**PEX1 (Peroxisomal ATPase PEX1) in Saccharomyces cerevisiae**

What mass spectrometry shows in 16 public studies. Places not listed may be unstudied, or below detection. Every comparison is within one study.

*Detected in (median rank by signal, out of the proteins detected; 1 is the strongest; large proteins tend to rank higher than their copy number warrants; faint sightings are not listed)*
- cultured cells: no. 2500 of 4000 (12 studies, middle half 2100 to 2800)

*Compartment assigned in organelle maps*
- peroxisome: yeast cells

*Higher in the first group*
- tunicamycin (4 h) vs untreated [wild-type Saccharomyces cerevisiae cells grown in SCD medium]: 2.1× (n=4)
- Hsf1 depletion with Msn2/Msn4 deletion vs wild type, at 37 °C for 60 min [Saccharomyces cerevisiae cells]: 10× (n=3)
- oleate vs glucose as carbon source [whole cells of Saccharomyces cerevisiae strain BY4741]: 2.2× (n=4)

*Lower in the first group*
- desiccated and rehydrated soluble fraction vs total lysate [clarified lysate of Saccharomyces cerevisiae BY4742 cells from log-phase culture]: 1.7× (n=3)